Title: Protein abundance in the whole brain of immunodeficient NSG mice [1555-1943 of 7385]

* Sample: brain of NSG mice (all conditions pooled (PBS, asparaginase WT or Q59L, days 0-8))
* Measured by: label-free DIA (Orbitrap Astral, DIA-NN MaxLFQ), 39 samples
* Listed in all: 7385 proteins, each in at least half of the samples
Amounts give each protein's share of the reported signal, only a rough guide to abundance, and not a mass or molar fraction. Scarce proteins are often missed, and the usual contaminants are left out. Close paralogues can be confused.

* Wdfy1: 98 ppm
* Gsta4: 98 ppm
* Aifm3: 98 ppm
* Cryz: 98 ppm
* Grin1: 98 ppm
* Bclaf1: 98 ppm
* Fam98b: 98 ppm
* Cope: 97 ppm
* Ttll12: 97 ppm
* Eif2s3x: 97 ppm
* Ngef: 97 ppm
* Farsa: 97 ppm
* Pam: 97 ppm
* Vps25: 97 ppm
* Sgtb: 97 ppm
* Lingo1: 97 ppm
* Itsn1: 97 ppm
* Park7: 97 ppm
* Prxl2b: 97 ppm
* Akr7a2: 97 ppm
* Tfam: 97 ppm
* Dctn4: 97 ppm
* Gatd1: 97 ppm
* Phpt1: 97 ppm
* Hdhd3: 96 ppm
* Tecpr1: 96 ppm
* Lzic: 96 ppm
* Amer2: 96 ppm
* Cntn2: 96 ppm
* Tmpo: 96 ppm
* Tars1: 96 ppm
* Rbm14: 96 ppm
* Pex5l: 96 ppm
* Rabggta: 96 ppm
* Eif3f: 96 ppm
* Tmem35a: 96 ppm
* Tubgcp6: 96 ppm
* Lrrc59: 96 ppm
* Nadk2: 96 ppm
* Fyn: 96 ppm
* Apmap: 95 ppm
* Cracdl: 95 ppm
* Endog: 95 ppm
* Rab11fip5: 95 ppm
* Enpp6: 95 ppm
* Tsg101: 95 ppm
* Mtpn: 95 ppm
* Prmt1: 95 ppm
* Psme1: 95 ppm
* Cep170: 95 ppm
* Armc1: 95 ppm
* Vta1: 95 ppm
* Akap12: 94 ppm
* Slc1a4: 94 ppm, detected in 37 of 39
* Gsk3a: 94 ppm
* Hcn1: 94 ppm
* Stxbp6: 94 ppm
* Gnpda2: 94 ppm
* Ruvbl2: 94 ppm
* Trap1: 94 ppm
* Sf3b2: 94 ppm
* Rpl18a: 94 ppm
* Akr1b1: 94 ppm
* L2hgdh: 94 ppm
* Thrap3: 94 ppm
* Scg5: 94 ppm
* Lrrc57: 94 ppm
* Icoslg: 93 ppm, detected in 37 of 39
* Adam11: 93 ppm
* Nagk: 93 ppm
* App: 93 ppm
* Larp1: 93 ppm
* Prpf8: 93 ppm
* Xpo1: 93 ppm
* Cyria: 93 ppm
* Aldh3a2: 93 ppm
* Wdr47: 93 ppm
* Pmpcb: 93 ppm
* Ppp1r9a: 93 ppm
* Ppp5c: 92 ppm
* Htra2: 92 ppm
* Mfn2: 92 ppm
* Eif4g1: 92 ppm
* Ghitm: 92 ppm
* Gad1: 92 ppm
* Acp6: 92 ppm
* Endod1: 92 ppm
* Lrrc47: 92 ppm
* Srpk2: 92 ppm
* Eif4a3: 92 ppm
* Pgk2: 92 ppm, detected in 29 of 39
* Clint1: 91 ppm
* Psmc6: 91 ppm
* Clic4: 91 ppm
* Ptk2b: 91 ppm
* Scamp3: 91 ppm
* Twf2: 91 ppm
* Bcap31: 91 ppm
* Ahnak2: 91 ppm
* Aimp1: 91 ppm
* Bag6: 91 ppm
* Pip4k2c: 90 ppm
* Scrn3: 90 ppm
* Tbc1d24: 90 ppm
* Bles03: 90 ppm
* Snrpd1: 90 ppm
* Exoc7: 90 ppm
* Hspg2: 90 ppm
* Pdap1: 90 ppm
* Psmd5: 90 ppm
* Ppm1f: 90 ppm
* Fabp7: 90 ppm
* Wipf2: 89 ppm
* Pgs1: 89 ppm
* Dnaja1: 89 ppm
* Wdr13: 89 ppm
* Sf3b3: 89 ppm
* Pitpnc1: 89 ppm
* Sorbs1: 89 ppm
* Nectin1: 89 ppm
* Abi2: 89 ppm
* Ephx2: 89 ppm
* Ndufaf4: 89 ppm
* Suclg2: 89 ppm
* Coro2a: 89 ppm
* Kiaa0513: 89 ppm
* Uqcc1: 89 ppm
* Hdac1: 89 ppm
* Prune1: 88 ppm
* Ptges2: 88 ppm
* Ppp1r1a: 88 ppm
* C1qb: 88 ppm
* Abhd10: 88 ppm
* Pef1: 88 ppm
* Sh3glb1: 88 ppm
* Ccsap: 88 ppm
* Prpsap1: 88 ppm
* Cyp46a1: 88 ppm
* Anxa3: 88 ppm
* Itm2b: 88 ppm
* Selenbp1: 88 ppm
* Comt: 88 ppm
* Cpne1: 88 ppm
* Hdgfl2: 88 ppm
* Tln1: 88 ppm
* Eif4g3: 88 ppm
* Eif3c: 88 ppm
* Apoa4: 88 ppm
* Pgam5: 88 ppm
* Lsm3: 88 ppm
* Cmbl: 87 ppm
* Ptprd: 87 ppm
* Tprg1l: 87 ppm
* Psmd6: 87 ppm
* Eif6: 87 ppm
* Nap1l5: 87 ppm
* Erc1: 87 ppm
* Marcksl1: 87 ppm
* P2ry12: 87 ppm, detected in 37 of 39
* Pgrmc2: 87 ppm, detected in 38 of 39
* Rab4a: 87 ppm
* Aimp2: 87 ppm
* Fnbp1: 87 ppm
* Atg3: 87 ppm
* Ubap2l: 87 ppm
* Rgs10: 87 ppm
* Coq8a: 87 ppm
* Vps45: 86 ppm
* Q8C3W1 (Uncharacterized protein C1orf198 homolog): 86 ppm
* Gfer: 86 ppm
* Ryr2: 86 ppm
* Pik3c3: 86 ppm
* Qki: 86 ppm
* Acad8: 86 ppm
* Slc4a1: 86 ppm
* Hmgcl: 86 ppm
* Phospho1: 86 ppm
* Coq9: 86 ppm
* Uba5: 86 ppm
* Hint2: 86 ppm
* Snx12: 86 ppm
* Agap3: 86 ppm
* Pcyox1: 85 ppm
* Btbd17: 85 ppm
* Sec23a: 85 ppm
* Huwe1: 85 ppm
* Acsl1: 85 ppm
* Dhx15: 85 ppm
* Purb: 85 ppm
* Coro1b: 85 ppm
* Ctnnal1: 85 ppm
* Usp7: 85 ppm
* Znf207: 85 ppm
* Prmt5: 85 ppm
* Rangap1: 85 ppm
* Ndufaf6: 85 ppm
* Rap2c: 85 ppm
* C2cd2l: 84 ppm
* Pcbd1: 84 ppm
* Pacs2: 84 ppm
* Eif3i: 84 ppm
* Atat1: 84 ppm
* Iars1: 84 ppm
* Kif4: 84 ppm, detected in 35 of 39
* Dhrs4: 84 ppm
* Rgs6: 84 ppm
* Sncg: 84 ppm
* Tomm40: 84 ppm
* Atad3a: 84 ppm
* Abcb7: 84 ppm
* Cops8: 84 ppm
* Clip1: 83 ppm
* Papss1: 83 ppm
* Eloc: 83 ppm
* Ap1s1: 83 ppm
* Ccdc127: 83 ppm
* Prrt3: 83 ppm
* Rraga: 83 ppm
* Synj2bp: 83 ppm
* Sdcbp: 83 ppm
* Tpm4: 83 ppm
* Psmd9: 83 ppm
* Iqsec2: 83 ppm
* Sarnp: 83 ppm
* Stoml2: 83 ppm
* Map7d2: 83 ppm
* Tpd52: 83 ppm
* Pdk2: 82 ppm
* Ca4: 82 ppm
* Nedd4: 82 ppm
* Me2: 82 ppm
* Eftud2: 82 ppm
* Arpp21: 82 ppm
* Them6: 82 ppm
* Hnrnpf: 82 ppm
* Cisd2: 82 ppm
* Armc6: 82 ppm
* Pdk3: 82 ppm
* Ttn: 81 ppm
* Cdc42ep4: 81 ppm
* Kif1a: 81 ppm
* RTRAF: 81 ppm
* Copg1: 81 ppm
* Nid1: 81 ppm
* Txn2: 81 ppm
* Erp44: 81 ppm
* Prune2: 81 ppm
* Mark3: 81 ppm
* Setd7: 81 ppm
* Tbca: 81 ppm
* Lamb2: 81 ppm
* Guk1: 81 ppm
* Q91V76 (Ester hydrolase C11orf54 homolog): 81 ppm
* Gria3: 81 ppm
* Bcam: 81 ppm
* Abhd11: 81 ppm
* Calu: 81 ppm
* Ccar2: 81 ppm
* Osbp: 81 ppm
* Ggct: 81 ppm
* Ndrg1: 80 ppm
* Syt12: 80 ppm
* Fech: 80 ppm
* Sra1: 80 ppm
* Grm1: 80 ppm
* Ap3m1: 80 ppm
* Wdr45b: 80 ppm
* C2cd4c: 80 ppm
* Apool: 80 ppm
* Plaa: 80 ppm
* Cdh13: 80 ppm
* Bag5: 80 ppm
* Tsc22d3: 80 ppm, detected in 33 of 39
* Dnajb4: 80 ppm
* H2-DMb1: 80 ppm, detected in 32 of 39
* Cyb5b: 80 ppm
* Plcxd3: 79 ppm
* Eif3d: 79 ppm
* Sae1: 79 ppm
* Rragc: 79 ppm
* Naip5: 79 ppm
* Msra: 79 ppm
* Rad23a: 79 ppm
* Stxbp5: 79 ppm
* Timm10b: 79 ppm
* Hsdl2: 79 ppm
* Eif3e: 79 ppm
* Nudt4: 79 ppm
* Dlgap2: 79 ppm
* Selenom: 79 ppm
* Plxna1: 79 ppm
* Hsd17b11: 79 ppm
* Nmt1: 79 ppm
* Madd: 79 ppm
* Lamp1: 79 ppm
* Sec61b: 79 ppm
* Emc2: 79 ppm
* Tbrg4: 78 ppm
* Cntnap2: 78 ppm
* Slc44a1: 78 ppm
* Bola2: 78 ppm
* Uggt1: 78 ppm
* Ptbp2: 78 ppm
* Mras: 78 ppm
* Lsm8: 78 ppm
* Tcea1: 78 ppm
* Wasf1: 78 ppm
* Gga1: 78 ppm
* Bzw1: 78 ppm
* Pde6d: 78 ppm
* Bckdha: 78 ppm
* Bcs1l: 77 ppm
* Preb: 77 ppm
* Eif4g2: 77 ppm
* Mocs3: 77 ppm
* Flna: 77 ppm
* Lamtor5: 77 ppm
* Gstm7: 77 ppm
* Gabbr1: 77 ppm
* Ddhd2: 77 ppm
* Odad1: 77 ppm, detected in 28 of 39
* Uba2: 77 ppm
* Hnrnph3: 77 ppm
* Akr1b7: 77 ppm, detected in 35 of 39
* Impdh2: 77 ppm
* Wdr48: 77 ppm
* Acsl3: 77 ppm
* Nln: 77 ppm
* Rapgef2: 77 ppm
* Akap7: 77 ppm
* Arcn1: 76 ppm
* Fbxl16: 76 ppm
* Eea1: 76 ppm
* Pcyox1l: 76 ppm
* Snx5: 76 ppm
* Clpb: 76 ppm
* Gsdme: 76 ppm
* Ppp1r11: 76 ppm
* Zfr: 76 ppm
* Tmed9: 76 ppm
* Cpsf7: 76 ppm
* Fam171a2: 76 ppm
* Slc27a1: 76 ppm
* Serpine2: 76 ppm
* Snu13: 76 ppm
* Map2k6: 75 ppm
* Cbx1: 75 ppm
* Naa15: 75 ppm
* Dap3: 75 ppm
* Tmem30a: 75 ppm
* Rhoa: 75 ppm
* Faf2: 75 ppm
* Dlgap1: 75 ppm
* Tmem33: 75 ppm
* Stub1: 75 ppm
* Hycc2: 75 ppm
* Hspb1: 75 ppm
* Ube2i: 75 ppm
* Rab23: 75 ppm
* Mff: 75 ppm
* Cep170b: 75 ppm
* Trappc4: 75 ppm
* Uba3: 75 ppm
* Phkg1: 75 ppm
* Necab2: 75 ppm
* Epn2: 75 ppm
* Ndel1: 75 ppm
* Clmn: 75 ppm
* Lrrc8a: 74 ppm
* Ak2: 74 ppm
* Mtcl3: 74 ppm
* Aplp2: 74 ppm
* Aamdc: 74 ppm
* Slc25a42: 74 ppm
* Rab10: 74 ppm
* Inpp1: 74 ppm
* Rims1: 74 ppm
* Mpc2: 74 ppm
* Psph: 74 ppm
* Pigt: 74 ppm
* Exog: 74 ppm
* Inpp4a: 74 ppm
* Dnajc11: 74 ppm
* Chl1: 74 ppm
* Abce1: 74 ppm
* Mapre3: 74 ppm
* Csmd3: 74 ppm, detected in 36 of 39
* Timm50: 74 ppm
* Luc7l2: 74 ppm